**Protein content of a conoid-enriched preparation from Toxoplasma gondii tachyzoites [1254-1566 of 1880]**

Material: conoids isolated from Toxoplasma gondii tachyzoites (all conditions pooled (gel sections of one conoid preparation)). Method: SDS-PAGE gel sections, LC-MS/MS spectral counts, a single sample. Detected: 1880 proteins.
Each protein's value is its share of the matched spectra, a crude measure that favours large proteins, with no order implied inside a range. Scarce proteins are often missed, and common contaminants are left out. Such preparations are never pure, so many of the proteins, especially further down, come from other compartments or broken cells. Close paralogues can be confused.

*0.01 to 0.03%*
gene,protein_name
ACAT1A,Acyl-CoA:cholesterol acyltransferase alpha ACAT1-alpha
ADF,Actin depolymerizing factor ADF
ALP3B,Actin-like protein ALP3b
AP2XI5,AP2 domain transcription factor AP2XI-5
ASP1,Aspartyl protease ASP1
CDC73,RNA polymerase II accessory factor CDC73
CEN1,Centrin-1
FRM2,Formin FRM2
GT1,Hexose transporter 1
LIPA,"Lipoyl synthase, apicoplast"
MIC13,Microneme protein MIC13
PAF1,RNA polymerase II associated Paf1 complex component PAF1
PYKI,Pyruvate kinase
ROP12,Rhoptry protein ROP12
RPL37,Ribosomal protein L37
RPS10,Ribosomal protein RPS10
RPS27,Ribosomal protein RPS27
RPS27A,Ribosomal-ubiquitin protein RPS27A
SANT,SWI2/SNF2 ISWI-like SANT
SF2,Splicing factor SF2
TGME49_201150,Heavy metal translocating P-type ATPase subfamily protein
TGME49_202160,ABC1 family protein
TGME49_202530,aspartate--tRNA ligase
TGME49_202540,Phosphodiesterase
TGME49_202572,Dolichyl-diphosphooligosaccharide--protein glycosyltransferase subunit 1
TGME49_202760,Uncharacterized protein
TGME49_202810,TIM14
TGME49_202830,"Elicitor-responsive protein, putative"
TGME49_203970,Dolichyl-diphosphooligosaccharide--protein glycosyltransferase
TGME49_205240,Cleft lip and palate transmembrane protein 1 (Clptm1) protein
TGME49_205440,T-complex protein 1 subunit gamma
TGME49_205558,NAC domain-containing protein
TGME49_207710,CDP-diacylglycerol--inositol 3-phosphatidyltransferase
TGME49_207920,Transmembrane protein
TGME49_208320,Polynucleotide kinase 3 phosphatase
TGME49_208710,DNA/RNA non-specific endonuclease
TGME49_209060,Thrombospondin type 1 domain-containing protein
TGME49_209430,"40S ribosomal protein S4, putative"
TGME49_209600,Uncharacterized protein
TGME49_209790,Radical SAM domain-containing protein
TGME49_210360,RNA helicase
TGME49_211090,cysteine desulfurase
TGME49_211630,Uncharacterized protein
TGME49_211710,"TB2/DP1, HVA22 family protein"
TGME49_212100,ThiF family protein
TGME49_214575,Uncharacterized protein
TGME49_215660,Transmembrane protein
TGME49_216580,Uncharacterized protein
TGME49_216980,WDR8 protein isoform 3 family protein
TGME49_217480,Uncharacterized protein
TGME49_218240,Transmembrane protein
TGME49_218300,Zinc finger (CCCH type) motif-containing protein
TGME49_219540,Alanine--tRNA ligase
TGME49_219590,RuvB-like helicase
TGME49_219800,Vacuolar proton pump subunit B
TGME49_220350,"tRNA ligases class II (D, K and N) domain-containing protein"
TGME49_221330,DNA topoisomerase (ATP-hydrolyzing)
TGME49_221370,Uncharacterized protein
TGME49_222270,Uncharacterized protein
TGME49_222360,E3 UFM1-protein ligase 1-like N-terminal domain-containing protein
TGME49_223270,Uncharacterized protein
TGME49_223800,Folate receptor-like domain-containing protein
TGME49_223960,Ubiquitin interaction motif family protein
TGME49_224260,PHD-finger domain-containing protein
TGME49_226410,EF-1 guanine nucleotide exchange domain-containing protein
TGME49_226680,Uncharacterized protein
TGME49_227060,Uncharacterized protein
TGME49_227320,Uncharacterized protein
TGME49_227650,"Microtubule-associated protein RP/EB family, putative"
TGME49_227952,14-3-3 superfamily protein
TGME49_228120,RFTS domain-containing protein
TGME49_228130,START domain-containing protein
TGME49_228180,"Cytochrome C oxidase assembly factor COX15, putative"
TGME49_229210,"Small nuclear ribonucleoprotein polypeptide A', putative"
TGME49_229480,"Calcium binding protein, putative"
TGME49_229750,Fms-interacting protein
TGME49_229990,T-complex protein 1 subunit alpha
TGME49_230180,Uncharacterized protein
TGME49_230860,Autophagy protein 5
TGME49_230910,Transmembrane protein
TGME49_231430,dolichyl-diphosphooligosaccharide--protein glycotransferase
TGME49_232370,CW-type Zinc Finger protein
TGME49_232720,"Lsm12, putative"
TGME49_232800,Uncharacterized protein
TGME49_234610,WD-40 repeat protein
TGME49_235020,Beta'-coat protein
TGME49_235130,Transmembrane protein
TGME49_235690,Uncharacterized protein
TGME49_236930,Uncharacterized protein
TGME49_237110,"Replication factor C subunit 2, putative"
TGME49_239590,"WD domain, G-beta repeat-containing protein"
TGME49_239752,"N-acetylgalactosaminide beta-1,3-galactosyltransferase"
TGME49_239790,Pescadillo homolog
TGME49_240650,"Coatomer protein complex, subunit alpha, putative"
TGME49_242380,Elongation of fatty acids protein
TGME49_242580,"Iron only hydrogenase large subunit, c-terminal domain-containing protein"
TGME49_242780,Ig-like domain-containing protein
TGME49_243290,Transmembrane protein
TGME49_243580,"Hit family protein involved in cell-cycle regulation, putative"
TGME49_246990,Uncharacterized protein
TGME49_248100,Synaptobrevin protein
TGME49_248850,Methionine aminopeptidase
TGME49_249030,Endonuclease/exonuclease/phosphatase family protein
TGME49_251440,Calmodulin
TGME49_251460,Uncharacterized protein
TGME49_251890,Uncharacterized protein
TGME49_251950,Ribosomal protein l7/l12 c-terminal domain-containing protein
TGME49_252440,Peptidase c13 family protein
TGME49_253430,asparagine synthase (glutamine-hydrolyzing)
TGME49_254080,"Metal cation transporter, ZIP family protein"
TGME49_254500,"WD domain, G-beta repeat-containing protein"
TGME49_255320,Ribosome assembly factor mrt4
TGME49_255410,Transmembrane protein
TGME49_257990,"Heat shock protein 101, putative"
TGME49_258000,Uncharacterized protein
TGME49_258070,Signal recognition particle subunit SRP68
TGME49_258210,DNA-directed RNA polymerase subunit beta
TGME49_258650,"Protoheme ferro-lyase, putative"
TGME49_259610,Uncharacterized protein
TGME49_259940,Transmembrane protein
TGME49_259980,DnaJ domain-containing protein
TGME49_260170,"Elongation factor G, mitochondrial"
TGME49_260420,Kinetochore protein NDC80
TGME49_261030,Pyridine nucleotide-disulfide oxidoreductase domain-containing protein
TGME49_261430,Transmembrane protein
TGME49_261450,RING-type E3 ubiquitin transferase
TGME49_261480,Phosphatidyl serine synthase
TGME49_262040,Eukaryotic translation initiation factor 3 subunit K
TGME49_262560,Transmembrane protein
TGME49_262710,Copper transport protein
TGME49_262910,NADH-cytochrome b5 reductase
TGME49_263190,Adenylosuccinate lyase
TGME49_263323,"Tetratricopeptide repeat protein 11, putative"
TGME49_263510,Spc97 / Spc98 family protein
TGME49_263810,Uncharacterized protein
TGME49_263980,Pentatricopeptide repeat domain-containing protein
TGME49_265470,Transmembrane protein
TGME49_265840,Uncharacterized protein
TGME49_266990,Coatomer subunit beta
TGME49_267080,26S proteasome regulatory subunit 4 homolog
TGME49_267840,ER membrane protein complex subunit 2
TGME49_268260,Uncharacterized protein
TGME49_269770,"WD domain, G-beta repeat-containing protein"
TGME49_270070,Synaptobrevin family protein
TGME49_270220,Uncharacterized protein
TGME49_270640,RNA recognition motif-containing protein
TGME49_271060,Sec1 family protein
TGME49_271350,Bifunctional protein FolC subfamily protein
TGME49_271760,Seryl-tRNA synthetase (SerRS2)
TGME49_272910,T-complex protein 1 subunit delta
TGME49_273050,Uncharacterized protein
TGME49_273370,Coatomer subunit gamma
TGME49_273540,"Phosphatidylserine synthase, putative"
TGME49_273730,"Phospholipase, patatin family protein"
TGME49_275568,GPI transamidase subunit PIG-U protein
TGME49_278270,Nucleolar protein 10
TGME49_278490,"Zn-finger, RING domain containing protein"
TGME49_281580,"PP2C, putative"
TGME49_282040,Uncharacterized protein
TGME49_285180,S1/P1 nuclease
TGME49_285230,PRP38 family protein
TGME49_285970,"30S ribosomal protein S5, putative"
TGME49_286440,Malic enzyme
TGME49_289330,Ubiquitin carboxyl-terminal hydrolase family 2 protein
TGME49_289780,"ATP-dependent hsl protease ATP-binding subunit hslU, putative"
TGME49_292220,PCI domain-containing protein
TGME49_293230,Protein FAM98A
TGME49_293430,Transmembrane protein
TGME49_293630,C2H2-type domain-containing protein
TGME49_293870,Thioredoxin
TGME49_294350,DEAD/DEAH box helicase domain-containing protein
TGME49_294390,"Myosin light chain MLC4, putative"
TGME49_295630,Transmembrane protein
TGME49_296950,Transmembrane protein
TGME49_297245,"Transporter, major facilitator family protein"
TGME49_297830,Uncharacterized protein
TGME49_298990,ferredoxin--NADP(+) reductase
TGME49_300140,"Elongation factor 1-gamma, putative"
TGME49_300680,DNA-directed RNA polymerase subunit
TGME49_301130,Transmembrane protein
TGME49_301390,Ribosome biogenesis protein BOP1 homolog
TGME49_304630,ATG C terminal domain-containing protein
TGME49_305010,"Pre-mRNA branch site protein p14, putative"
TGME49_305290,"Vacuolar atp synthase subunit e, putative"
TGME49_305810,Transmembrane protein
TGME49_305870,Dolichyl-diphosphooligosaccharide--protein glycosyltransferase subunit OST2
TGME49_307850,"6-phosphogluconate dehydrogenase, decarboxylating"
TGME49_308950,Histidine acid phosphatase superfamily protein
TGME49_309570,DEAD/DEAH box helicase domain-containing protein
TGME49_309730,Thioredoxin reductase
TGME49_309940,Phospholipase D active site domain-containing protein
TGME49_310180,Transmembrane protein
TGME49_310190,PIK3R4 kinase-related protein (Incomplete catalytic triad)
TGME49_310210,Transmembrane protein
TGME49_310320,Calreticulin family protein
TGME49_310430,Hsp90 domain-containing protein
TGME49_310870,"Integral membrane protein, putative"
TGME49_312230,DNA topoisomerase 2
TGME49_312860,Uncharacterized protein
TGME49_313100,signal-recognition-particle GTPase
TGME49_313290,MORN repeat-containing protein
TGME49_313560,"60S ribosomal protein L7a, putative"
TGME49_313640,Transmembrane protein
TGME49_313690,Sel1 repeat-containing protein
TGME49_313770,Uncharacterized protein
TGME49_314480,Uncharacterized protein
TGME49_315080,Phosphatidylinositol-specific phospholipase C X domain-containing protein
TGME49_315310,Transmembrane protein
TGME49_315690,DnaJ domain-containing protein
TGME49_316250,Uncharacterized protein
TGME49_316530,"Myosin heavy chain, putative"
TGME49_318310,Transketolase
TGME49_320010,Uncharacterized protein
TGME49_320588,Glycosyl hydrolases family 35 protein
TGME49_320592,RAP domain-containing protein
TGME49_321450,Myb family DNA-binding domain-containing protein
TGME49_321650,Protein kinase domain-containing protein
TGME49_325400,Ribosomal L37ae family protein

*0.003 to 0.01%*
gene,name
DRPB,Dynamin-related protein DRPB
HSP29,Heat shock protein HSP29
ISCU,Iron-sulfur cluster protein ISCU
ROM4,Rhomboid-like protease
ROP1,Rhoptry protein ROP1
SAP18,Sin3-associated polypeptide SAP18
TGME49_202770,RNA recognition motif-containing protein
TGME49_204880,Uncharacterized protein
TGME49_205710,Lysine--tRNA ligase
TGME49_207460,Rab5B protein
TGME49_211420,RNA recognition motif-containing protein
TGME49_211700,SAC3/GANP/THP3 conserved domain-containing protein
TGME49_211870,"LSU ribosomal protein L18P, putative"
TGME49_212220,C3H1-type domain-containing protein
TGME49_213050,Uncharacterized protein
TGME49_213940,CHCH domain-containing protein
TGME49_214970,DNA replication licensing factor MCM2
TGME49_216020,Peptidase family c78 protein
TGME49_216210,Uncharacterized protein
TGME49_218420,"WD domain, G-beta repeat-containing protein"
TGME49_218610,RNA cytidine acetyltransferase
TGME49_219682,Protein-serine/threonine kinase
TGME49_219700,DNA helicase
TGME49_220150,"50S ribosomal protein L16, putative"
TGME49_221295,Uncharacterized protein
TGME49_221950,"Splicesome-associated protein, putative"
TGME49_223760,Uncharacterized protein
TGME49_224460,"Aminopeptidase n, putative"
TGME49_224580,Splicing factor 3B subunit 4
TGME49_224800,ER lumen protein retaining receptor
TGME49_225000,Enhancer of polycomb-like protein
TGME49_225060,protein-disulfide reductase
TGME49_225240,"50S ribosomal protein L13, putative"
TGME49_228360,peptidylprolyl isomerase
TGME49_229470,Btz domain-containing protein
TGME49_229490,Tetratricopeptide repeat-containing protein
TGME49_230450,GMP synthase [glutamine-hydrolyzing]
TGME49_232030,Uncharacterized protein
TGME49_233020,"Not1 N-terminal domain, CCR4-Not complex component protein"
TGME49_233230,RNA-binding protein 8A family protein
TGME49_237015,Transmembrane protein
TGME49_239410,RNA recognition motif protein
TGME49_241890,Uncharacterized protein
TGME49_245710,"Phosphatidylinositol-4-phosphate 5-kinase, putative"
TGME49_246000,Large ribosomal subunit protein mL49
TGME49_246730,rRNA-processing protein EBP2
TGME49_247930,SNARE domain-containing protein
TGME49_248270,Zinc finger (CCCH type) motif-containing protein
TGME49_250900,Transmembrane protein
TGME49_252390,Transmembrane protein
TGME49_253640,Ion transport domain-containing protein
TGME49_254580,UDP-galactose transporter family protein
TGME49_256050,Signal recognition particle 14 kDa protein
TGME49_257110,Peptidase M76 family protein
TGME49_257380,Inhibitor of cysteine protease 1
TGME49_257740,UMP-CMP kinase
TGME49_268720,Hrf1 family protein
TGME49_269650,FFD and TFG box motifs protein
TGME49_270560,Peptidyl-prolyl cis-trans isomerase
TGME49_271820,lipoate--protein ligase
TGME49_277240,NTPase I
TGME49_277850,Trypsin domain-containing protein
TGME49_277920,Transmembrane protein
TGME49_278130,Uncharacterized protein
TGME49_278440,SWI2/SNF2 Brahma-like putative
TGME49_280480,EF hand domain-containing protein
TGME49_280600,"Histidine--tRNA ligase, cytoplasmic"
TGME49_285760,Peptidyl-prolyl cis-trans isomerase
TGME49_289300,methionine--tRNA ligase
TGME49_289570,Phosphatidylinositol transfer protein
TGME49_290650,Uncharacterized protein
TGME49_291820,RNA helicase (UPF2 interacting domain) protein
TGME49_294040,"KDEL endoplasmic reticulum proteinretention receptor 2 (KDELR2), putative"
TGME49_297500,T-complex protein 1 subunit eta
TGME49_298030,"Ubiquinol-cytochrome c chaperone, putative"
TGME49_300660,DNA-directed RNA polymerase subunit beta
TGME49_306520,tRNA pseudouridine(55) synthase
TGME49_308580,Lon protease homolog
TGME49_308870,C3H1-type domain-containing protein
TGME49_309850,Insulin-degrading enzyme
TGME49_309920,Uncharacterized protein
TGME49_310118,Small ribosomal subunit protein mS29
TGME49_310470,Cytochrome c oxidase polypeptide II
TGME49_310860,U5 snRNP-specific protein
TGME49_311680,FUN14 family protein
TGME49_312480,uracil phosphoribosyltransferase
TGME49_313240,RNA helicase
TGME49_314460,Transmembrane protein
TGME49_315980,EREBP-4 family protein
TGME49_316360,Profilin
TGME49_318410,"TCP-1 chaperonin, putative"
TGME49_318710,ATP-binding cassette sub-family F member 1
TGME49_319950,"rRNA-processing protein FCF1, putative"
TGME49_320300,SWI2/SNF2 Brahma-like putative
TGME49_320690,Gamma-soluble NSF attachment protein